Sus scrofa XP_020929556.1, heterogeneous nuclear ribonucleoprotein F

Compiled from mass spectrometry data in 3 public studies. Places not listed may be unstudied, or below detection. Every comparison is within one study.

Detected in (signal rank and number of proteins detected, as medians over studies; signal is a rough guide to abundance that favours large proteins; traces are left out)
muscle satellite cells | #240 of 2700 (1 study)
heart | #420 of 1700 (1 study)
skeletal muscle | #440 of 1800 (2 studies, 420 to 470)
skeletal muscle (thigh) | #590 of 1700 (1 study)
skeletal muscle (upper arm) | #620 of 1600 (1 study)
triceps brachii muscle | #600 of 950 (1 study)

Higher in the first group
DMD exon 52 deletion vs wild type, younger than 1 week — skeletal muscle of domestic pigs — 1.7× (n=4)